**Danio rerio Catenin alpha-1 (ctnna1) [Q9PVF8]**

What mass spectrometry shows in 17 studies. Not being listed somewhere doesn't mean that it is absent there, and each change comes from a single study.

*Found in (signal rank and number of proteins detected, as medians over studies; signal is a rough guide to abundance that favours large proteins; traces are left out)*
  ventricle | rank 180 of 5000 (1 study)
  atrium | rank 220 of 5300 (1 study)
  larva | rank 540 of 6000 (1 study)
  heart | rank 280 of 1200 (1 study)
  liver | rank 610 of 5200 (1 study)
  sperm | rank 580 of 4700 (1 study)
  eye | rank 460 of 2700 (1 study)
  gastrointestinal tract | rank 370 of 1700 (1 study)
  PAC2 cells | rank 780 of 6400 (1 study)
  embryo | rank 690 of 3800 (3 studies, 230 to 980)
  retina | rank 450 of 1300 (1 study)
  heart ventricle | rank 270 of 440 (1 study)
  larval trunk | rank 1200 of 5700 (1 study)
  endothelial cells | rank 770 of 2000 (1 study)
  testis | rank 600 of 1100 (1 study)

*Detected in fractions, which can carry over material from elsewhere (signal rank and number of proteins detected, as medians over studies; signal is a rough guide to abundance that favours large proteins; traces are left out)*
  lens, nucleus | rank 73 of 1500 (1 study)
  lens, cortex | rank 120 of 1600 (1 study)

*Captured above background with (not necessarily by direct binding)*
  fully decellularized vs native whole ventricles — ventricles of adult zebrafish hearts — 1.8× (n=3)
  half-decellularized vs native whole ventricles — ventricles of adult zebrafish hearts — 1.9× (n=3)

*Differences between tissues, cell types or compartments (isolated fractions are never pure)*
  lens nucleus vs lens cortex — lens of adult wild-type AB zebrafish — 2.5× higher (n=3)